# CSNK1A1 Casein kinase I isoform alpha, Gallus gallus

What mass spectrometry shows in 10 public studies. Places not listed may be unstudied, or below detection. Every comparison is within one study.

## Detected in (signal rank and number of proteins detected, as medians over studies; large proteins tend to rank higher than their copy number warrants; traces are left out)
- upper beak epithelium — no. 220 of 1500 (1 study)
- egg tooth — no. 280 of 1400 (1 study)
- bursa of Fabricius (Gallus gallus with Reticuloendotheliosis virus) — no. 1400 of 5600 (1 study)
- chondrogenic micromass culture — no. 1500 of 5900 (1 study)
- DF-1 cells (Gallus gallus with Infectious bursal disease virus) — no. 1200 of 2900 (1 study)
- DF-1 cells — no. 1200 of 2800 (1 study)
- brain — no. 1900 of 6300 (1 study)
- midbrain — no. 1900 of 5800 (1 study)
- embryonic fibroblasts — no. 1300 of 2300 (1 study)
- DT40 cells — no. 2100 of 5100 (2 studies, 1400 to 2800)
- liver — no. 2900 of 5300 (1 study)

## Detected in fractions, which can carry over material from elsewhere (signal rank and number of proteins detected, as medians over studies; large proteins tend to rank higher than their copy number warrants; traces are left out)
- DT40 cells, chromatin — no. 1300 of 5700 (1 study)

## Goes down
- day 15 vs day 1 of chondrogenic culture, in chondrogenic micromass cultures from chicken embryonic limb bud chondroprogenitor cells: 2.3-fold (n=3)